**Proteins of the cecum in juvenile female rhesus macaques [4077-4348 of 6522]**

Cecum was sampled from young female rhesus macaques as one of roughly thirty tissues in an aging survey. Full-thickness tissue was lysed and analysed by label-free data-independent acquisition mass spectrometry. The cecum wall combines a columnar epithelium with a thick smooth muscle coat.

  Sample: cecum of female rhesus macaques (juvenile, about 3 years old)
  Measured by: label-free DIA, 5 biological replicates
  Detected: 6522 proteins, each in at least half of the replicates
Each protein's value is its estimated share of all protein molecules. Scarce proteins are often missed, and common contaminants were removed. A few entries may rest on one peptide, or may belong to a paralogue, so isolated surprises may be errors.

4077. UBXN7 UBX domain-containing protein 7: 6.7 ppm
4078. EGK_21273 Ig-like domain-containing protein: 6.7 ppm
4079. CRYZL1 Crystallin zeta like 1: 6.7 ppm
4080. THG1L tRNA(His) guanylyltransferase: 6.7 ppm
4081. SNCG Gamma-synuclein: 6.7 ppm
4082. A0A1D5QZU9: 6.7 ppm
4083. PREX1 Phosphatidylinositol 3,4,5-trisphosphate-dependent Rac exchanger 1 protein: 6.6 ppm
4084. ELANE Elastase, neutrophil expressed: 6.6 ppm
4085. PCDH1 Protocadherin 1: 6.6 ppm
4086. TNIK non-specific serine/threonine protein kinase: 6.6 ppm
4087. TOP3B DNA topoisomerase: 6.6 ppm
4088. FGF2 Fibroblast growth factor: 6.6 ppm
4089. PPP1R9B Protein phosphatase 1 regulatory subunit 9B: 6.6 ppm
4090. PCID2 PCI domain-containing protein 2: 6.6 ppm
4091. RANBP3 Ran-binding protein 3: 6.6 ppm
4092. H9FPF5: 6.6 ppm
4093. GALNT2 Polypeptide N-acetylgalactosaminyltransferase: 6.6 ppm
4094. NUP153 Nuclear pore complex protein Nup153: 6.6 ppm
4095. EGK_16274 Trafficking protein particle complex subunit 11: 6.6 ppm
4096. HECTD1 E3 ubiquitin-protein ligase: 6.6 ppm
4097. MGAM Maltase-glucoamylase: 6.6 ppm
4098. APAF1 Apoptotic protease-activating factor 1: 6.6 ppm
4099. SEPTIN3 Neuronal-specific septin-3: 6.6 ppm
4100. TFCP2 Transcription factor CP2: 6.6 ppm
4101. A0A1D5R5B2: 6.6 ppm
4102. MVD Diphosphomevalonate decarboxylase: 6.6 ppm
4103. H9EQB0: 6.6 ppm
4104. GAN Gigaxonin: 6.6 ppm
4105. F6X8Z0: 6.6 ppm
4106. PAOX Peroxisomal N(1)-acetyl-spermine/spermidine oxidase: 6.6 ppm
4107. DAB2 DAB adaptor protein 2: 6.6 ppm
4108. A0A1D5RAI3: 6.6 ppm
4109. OAF Out at first protein homolog: 6.6 ppm
4110. CHL1 Neural cell adhesion molecule L1-like protein: 6.6 ppm
4111. YME1L1 ATP-dependent zinc metalloprotease YME1L1: 6.6 ppm
4112. A0A1D5Q3J7: 6.6 ppm
4113. UBAP2 Ubiquitin associated protein 2: 6.6 ppm
4114. GATC Glutamyl-tRNA(Gln) amidotransferase subunit C, mitochondrial: 6.6 ppm
4115. EGK_03259 Polypeptide N-acetylgalactosaminyltransferase: 6.6 ppm
4116. TSC2 Tuberin: 6.6 ppm
4117. A0A1D5QJY8: 6.5 ppm
4118. NECTIN2 Nectin cell adhesion molecule 2: 6.5 ppm
4119. CREBBP histone acetyltransferase: 6.5 ppm
4120. A0A1D5QC93: 6.5 ppm
4121. AGFG1 Arf-GAP domain and FG repeat-containing protein 1: 6.5 ppm
4122. TRIP4 Activating signal cointegrator 1: 6.5 ppm
4123. PPP2R5C Serine/threonine-protein phosphatase 2A 56 kDa regulatory subunit: 6.5 ppm
4124. A0A1D5QGX4: 6.5 ppm
4125. GNPDA2 Glucosamine-6-phosphate isomerase: 6.5 ppm
4126. FITM2 Fat storage-inducing transmembrane protein 2: 6.5 ppm
4127. PFDN1 Prefoldin subunit 1: 6.5 ppm
4128. PDZD8 PDZ domain-containing protein 8: 6.5 ppm
4129. TXNDC9 Thioredoxin domain-containing protein 9: 6.5 ppm
4130. A0A1D5R6Q4: 6.5 ppm
4131. SLK non-specific serine/threonine protein kinase: 6.5 ppm
4132. JPT1 Jupiter microtubule associated homolog 1: 6.5 ppm
4133. A0A1D5QKR4: 6.5 ppm
4134. SORL1 Sortilin-related receptor: 6.5 ppm
4135. A0A1D5Q4H9: 6.5 ppm
4136. OXSM 3-oxoacyl-[acyl-carrier-protein] synthase, mitochondrial: 6.5 ppm
4137. EGK_19349 Plectin: 6.5 ppm
4138. CDC42EP2 Cdc42 effector protein 2: 6.5 ppm
4139. GGA2 Golgi associated, gamma adaptin ear containing, ARF binding protein 2: 6.5 ppm
4140. F7HEY9: 6.5 ppm
4141. TACO1 Translational activator of cytochrome c oxidase 1: 6.5 ppm
4142. GAK Cyclin-G-associated kinase: 6.4 ppm
4143. EGK_10917 Serine/threonine-protein kinase VRK3: 6.4 ppm
4144. LOC720345 Gamma-glutamyltransferase 5: 6.4 ppm
4145. SQSTM1 Sequestosome-1: 6.4 ppm
4146. ICE1 Interactor of little elongation complex ELL subunit 1: 6.4 ppm
4147. PRPF39 Pre-mRNA processing factor 39: 6.4 ppm
4148. SYP Synaptophysin: 6.4 ppm
4149. PPIP5K2 Inositol hexakisphosphate and diphosphoinositol-pentakisphosphate kinase: 6.4 ppm
4150. A0A1D5R8P4: 6.4 ppm
4151. UBL4A Ubiquitin like 4A: 6.4 ppm
4152. F7AX91: 6.4 ppm
4153. LCP2 Lymphocyte cytosolic protein 2: 6.4 ppm
4154. SKIC3 Superkiller complex protein 3: 6.4 ppm
4155. PTDSS1 Phosphatidylserine synthase: 6.4 ppm
4156. NADSYN1 Glutamine-dependent NAD(+) synthetase: 6.4 ppm
4157. PGAP1 GPI inositol-deacylase: 6.4 ppm
4158. FNDC3A Fibronectin type-III domain-containing protein 3A: 6.4 ppm
4159. A0A1D5R074: 6.4 ppm
4160. PPP6R1 Protein phosphatase 6 regulatory subunit 1: 6.4 ppm
4161. OCRL Inositol polyphosphate 5-phosphatase OCRL: 6.4 ppm
4162. CHD1 Chromodomain helicase DNA binding protein 1: 6.4 ppm
4163. EGK_07479 Structural maintenance of chromosomes protein: 6.4 ppm
4164. PRR15 Proline rich 15: 6.4 ppm
4165. DIS3L2 DIS3-like exonuclease 2: 6.4 ppm
4166. CDH5 Cadherin 5: 6.4 ppm
4167. GALNT7 Polypeptide N-acetylgalactosaminyltransferase: 6.4 ppm
4168. PARS2 Probable proline--tRNA ligase, mitochondrial: 6.4 ppm
4169. A0A1D5RAX2: 6.4 ppm
4170. CENPE Centromere-associated protein E: 6.4 ppm
4171. INTS6 Integrator complex subunit 6: 6.4 ppm
4172. MYO7B Unconventional myosin-VIIb: 6.4 ppm
4173. EGK_04150 Periodic tryptophan protein 1 homolog: 6.3 ppm
4174. SOAT1 O-acyltransferase: 6.3 ppm
4175. LRATD2 LRAT domain containing 2: 6.3 ppm
4176. SKIC2 Superkiller complex protein 2: 6.3 ppm
4177. EXOSC4 Exosome complex component RRP41: 6.3 ppm
4178. A0A1D5QZN6: 6.3 ppm
4179. A0A1D5QEY6: 6.3 ppm
4180. F6ZDE9: 6.3 ppm
4181. KIF1B plus-end-directed kinesin ATPase: 6.3 ppm
4182. AFG2A ATPase family gene 2 protein homolog A: 6.3 ppm
4183. NEMF Ribosome quality control complex subunit NEMF: 6.3 ppm
4184. ZC3H11A Zinc finger CCCH domain-containing protein 11A: 6.3 ppm
4185. EGK_03443 Phosphodiesterase: 6.3 ppm
4186. PLEKHA5 Pleckstrin homology domain containing A5: 6.3 ppm
4187. WDR13 WD repeat-containing protein 13: 6.3 ppm
4188. PDGFRB Platelet-derived growth factor receptor beta: 6.3 ppm
4189. SDSL L-serine deaminase: 6.3 ppm
4190. F6SC78: 6.3 ppm
4191. F7GS25: 6.3 ppm
4192. EGK_05987 U4/U6.U5 tri-snRNP-associated 110 kDa protein: 6.3 ppm
4193. CHRAC1 Chromatin accessibility complex protein 1: 6.3 ppm
4194. A0A1D5Q4K9: 6.3 ppm
4195. NOS1 Nitric oxide synthase: 6.3 ppm
4196. WNK1 non-specific serine/threonine protein kinase: 6.3 ppm
4197. NDUFAF7 Protein arginine methyltransferase NDUFAF7: 6.3 ppm
4198. RAB31 RAB31, member RAS onco family: 6.3 ppm
4199. ITSN2 Intersectin 2: 6.3 ppm
4200. RNF14 E3 ubiquitin-protein ligase RNF14: 6.3 ppm
4201. NCF4 Neutrophil cytosol factor 4: 6.3 ppm
4202. EGK_20134 Serine protease HTRA1: 6.3 ppm
4203. A0A1D5R1D9: 6.3 ppm
4204. SCAF8 SR-related CTD associated factor 8: 6.3 ppm
4205. PRPF4 U4/U6 small nuclear ribonucleoprotein Prp4: 6.3 ppm
4206. G7N8I5: 6.3 ppm
4207. A0A1D5QZD8: 6.2 ppm
4208. A0A1D5Q4I5: 6.2 ppm
4209. MRPS15 Small ribosomal subunit protein uS15m: 6.2 ppm
4210. ZC3H13 Carboxypeptidase B2: 6.2 ppm
4211. A0A1D5R1H3: 6.2 ppm
4212. TUT7 Terminal uridylyl transferase 7: 6.2 ppm
4213. A0A1D5QL73: 6.2 ppm
4214. EGK_02484 E3 ubiquitin-protein ligase: 6.2 ppm
4215. F7AQ89: 6.2 ppm
4216. STAT6 Signal transducer and activator of transcription: 6.2 ppm
4217. A0A1D5QWJ0: 6.2 ppm
4218. NELFCD Negative elongation factor complex member C/D: 6.2 ppm
4219. F6T6V4: 6.2 ppm
4220. SP100 SP100 nuclear antigen: 6.2 ppm
4221. FGL2 Fibroleukin: 6.2 ppm
4222. NOL7 Nucleolar protein 7: 6.2 ppm
4223. TBC1D9 TBC1 domain family member 9: 6.2 ppm
4224. CLYBL Citramalyl-CoA lyase, mitochondrial: 6.2 ppm
4225. A0A1D5QUE9: 6.2 ppm
4226. EGK_11230 C1q domain-containing protein: 6.2 ppm
4227. GINS3 DNA replication complex GINS protein PSF3: 6.2 ppm
4228. EGK_08067 Kinesin-like protein KIF1C: 6.2 ppm
4229. UBE2O (E3-independent) E2 ubiquitin-conjugating enzyme: 6.2 ppm
4230. A0A1D5QY80: 6.2 ppm
4231. LLGL1 Lethal(2) giant larvae protein homolog 1: 6.2 ppm
4232. ATXN2L Ataxin 2 like: 6.2 ppm
4233. INPP4A Inositol polyphosphate-4-phosphatase type I A: 6.2 ppm
4234. TIMM10B Mitochondrial import inner membrane translocase subunit: 6.2 ppm
4235. ITGAX Integrin subunit alpha X: 6.2 ppm
4236. TACC1 Transforming acidic coiled-coil containing protein 1: 6.2 ppm
4237. MYO5B Unconventional myosin-Vb: 6.2 ppm
4238. USH1C Harmonin: 6.2 ppm
4239. EGK_07760 Frataxin, mitochondrial: 6.2 ppm
4240. SCYL1 N-terminal kinase-like protein: 6.2 ppm
4241. A0A1D5QQI2: 6.2 ppm
4242. BMI1 Polycomb complex protein BMI-1: 6.1 ppm
4243. NFIA Nuclear factor 1: 6.1 ppm
4244. G7NEN3: 6.1 ppm
4245. EGK_16541 Neurolysin, mitochondrial: 6.1 ppm
4246. CEACAM1 Carcinoembryonic antigen-related cell adhesion molecule 1 isoform 4S: 6.1 ppm
4247. EGK_00063 Spondin domain-containing protein: 6.1 ppm
4248. POFUT2 GDP-fucose protein O-fucosyltransferase 2: 6.1 ppm
4249. RUFY1 RUN and FYVE domain-containing protein 1: 6.1 ppm
4250. MRPL57 Mitochondrial ribosomal protein L57: 6.1 ppm
4251. F6RBD0: 6.1 ppm
4252. EGK_09066 N-sulfoglucosamine sulfohydrolase: 6.1 ppm
4253. G7N9A1: 6.1 ppm
4254. TNK1 Non-receptor tyrosine-protein kinase TNK1: 6.1 ppm
4255. ABCF2 ATP binding cassette subfamily F member 2: 6.1 ppm
4256. A0A1D5QMW0: 6.1 ppm
4257. NUP85 Nuclear pore complex protein Nup85: 6.1 ppm
4258. FN3K protein-ribulosamine 3-kinase: 6.1 ppm
4259. PTPMT1 Phosphatidylglycerophosphatase and protein-tyrosine phosphatase 1: 6.1 ppm
4260. RAB34 Ras-related protein Rab-34: 6.1 ppm
4261. TMX4 Thioredoxin related transmembrane protein 4: 6.1 ppm
4262. NES Nestin: 6.1 ppm
4263. SIGLEC1 Sialoadhesin: 6.1 ppm
4264. A0A1D5Q950: 6.1 ppm
4265. AMPD3 AMP deaminase: 6.1 ppm
4266. GATB Glutamyl-tRNA(Gln) amidotransferase subunit B, mitochondrial: 6.1 ppm
4267. A0A1D5QAY6: 6.1 ppm
4268. TMEM38B Transmembrane protein 38B: 6.1 ppm
4269. FUT8 Alpha-(1,6)-fucosyltransferase: 6.1 ppm
4270. LEMD3 Inner nuclear membrane protein Man1: 6.1 ppm
4271. GGT1 Gamma-glutamyltransferase 1: 6.1 ppm
4272. EGK_03272 Tapasin-related protein: 6.1 ppm
4273. TMEM55B Phosphatidylinositol-4,5-bisphosphate 4-phosphatase: 6.1 ppm
4274. PNO1 Partner of NOB1 homolog: 6.1 ppm
4275. NAA25 N-alpha-acetyltransferase 25, NatB auxiliary subunit: 6.1 ppm
4276. FOCAD Focadhesin: 6.1 ppm
4277. ABCB4 ATP binding cassette subfamily B member 4: 6 ppm
4278. TANC1 Protein TANC1 isoform 1: 6 ppm
4279. IKBKB Inhibitor of nuclear factor kappa B kinase subunit beta: 6 ppm
4280. LIMD2 LIM domain containing 2: 6 ppm
4281. ITSN1 Intersectin-1: 6 ppm
4282. DIP2B Disco interacting B: 6 ppm
4283. B3GLCT Beta-1,3-glucosyltransferase: 6 ppm
4284. EGK_16174 Pleiotropic regulator 1: 6 ppm
4285. EIF2AK2 Interferon-induced, double-stranded RNA-activated protein kinase: 6 ppm
4286. EGK_13854 RRM domain-containing protein: 6 ppm
4287. F7BPT8: 6 ppm
4288. EGK_12662 HIRA-interacting protein 3: 6 ppm
4289. AZU1 Azurocidin: 6 ppm
4290. A0A1D5R951: 6 ppm
4291. AES Amino-terminal enhancer of split isoform b: 6 ppm
4292. TTC9C Tetratricopeptide repeat protein 9C: 6 ppm
4293. RPRD1A Regulation of nuclear pre-mRNA domain-containing protein: 6 ppm
4294. C4B Complement C4-B preproprotein: 6 ppm
4295. CAMK1 calcium/calmodulin-dependent protein kinase: 6 ppm
4296. EGK_02655 Unc-112-related protein 1: 6 ppm
4297. ADIC Complement C1q subcomponent subunit A: 6 ppm
4298. GTF3C1 Ral transcription factor IIIC subunit 1: 6 ppm
4299. MAGED2 MAGE family member D2: 6 ppm
4300. FILIP1 Filamin A interacting protein 1: 6 ppm
4301. AFG1L AFG1-like ATPase: 6 ppm
4302. RNF123 E3 ubiquitin-protein ligase RNF123: 6 ppm
4303. A0A1D5QGZ9: 6 ppm
4304. F6WRA7: 6 ppm
4305. DPYSL5 Dihydropyrimidinase-related protein 5: 6 ppm
4306. ZC3H14 Zinc finger CCCH domain-containing protein 14: 6 ppm
4307. A0A1D5R9A7: 6 ppm
4308. SLAIN2 SLAIN motif family member 2: 6 ppm
4309. FAM98C Family with sequence similarity 98 member C: 6 ppm
4310. BAZ2A Bromodomain adjacent to zinc finger domain protein 2A: 6 ppm
4311. RB1 Retinoblastoma-associated protein: 6 ppm
4312. TK1 Thymidine kinase: 6 ppm
4313. TBC1D5 TBC1 domain family member 5: 5.9 ppm
4314. LOC714349 Ubiquitin-conjugating enzyme E2 C: 5.9 ppm
4315. F7H9G5: 5.9 ppm
4316. COMMD2 COMM domain containing 2: 5.9 ppm
4317. SLC25A40 Mitochondrial glutathione transporter SLC25A40: 5.9 ppm
4318. ABCA8 ATP binding cassette subfamily A member 8: 5.9 ppm
4319. F6SMR4: 5.9 ppm
4320. NFS1 Cysteine desulfurase: 5.9 ppm
4321. TMEM192 Transmembrane protein 192: 5.9 ppm
4322. CDKN1B Cyclin-dependent kinase inhibitor 1B: 5.9 ppm
4323. A0A1D5QMK7: 5.9 ppm
4324. CDC42BPG Serine/threonine-protein kinase MRCK gamma: 5.9 ppm
4325. PPP6R2 Protein phosphatase 6 regulatory subunit 2: 5.9 ppm
4326. A0A1D5QY74: 5.9 ppm
4327. ATPAF1 ATP synthase mitochondrial F1 complex assembly factor 1 isoform 1: 5.9 ppm
4328. RASA4 Ras GTPase-activating protein 4 isoform 1: 5.9 ppm
4329. A0A1D5RK01: 5.9 ppm
4330. PIGU Phosphatidylinositol glycan anchor biosynthesis class U: 5.9 ppm
4331. SPRYD7 SPRY domain-containing protein 7: 5.9 ppm
4332. LCK Tyrosine-protein kinase: 5.9 ppm
4333. F7GWN5: 5.9 ppm
4334. DBT Dihydrolipoamide acetyltransferase component of pyruvate dehydrogenase complex: 5.9 ppm
4335. A0A1D5QV07: 5.9 ppm
4336. A0A1D5Q0I4: 5.9 ppm
4337. PLCB1 1-phosphatidylinositol 4,5-bisphosphate phosphodiesterase: 5.9 ppm
4338. BRCC3 Lys-63-specific deubiquitinase: 5.9 ppm
4339. LRCH3 Leucine rich repeats and calponin homology domain containing 3: 5.9 ppm
4340. MTCP1NB Cx9C motif-containing protein 4: 5.9 ppm
4341. NRDC Nardilysin convertase: 5.9 ppm
4342. CRELD2 protein disulfide-isomerase: 5.9 ppm
4343. TRAPPC2 Trafficking protein particle complex subunit 2: 5.9 ppm
4344. BNC2 Basonuclin zinc finger protein 2: 5.9 ppm
4345. SNX17 Sorting nexin-17: 5.9 ppm
4346. A0A1D5Q5K3: 5.9 ppm
4347. SLC1A4 Amino acid transporter: 5.9 ppm
4348. USP12 ubiquitinyl hydrolase 1: 5.9 ppm